Gallus gallus APLF – Uncharacterized protein

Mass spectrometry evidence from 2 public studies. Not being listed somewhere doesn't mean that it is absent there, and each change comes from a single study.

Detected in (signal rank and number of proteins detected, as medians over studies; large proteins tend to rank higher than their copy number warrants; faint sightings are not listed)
  DT40 cells | #4000 of 6100 (1 study)

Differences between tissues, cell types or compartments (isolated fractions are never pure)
  migrasomes (collagen) vs cell body — Gallus gallus embryo cells — 1.5x lower (n=3)
  migrasomes (trypsin) vs cell body — Gallus gallus embryo cells — 1.5x lower (n=2)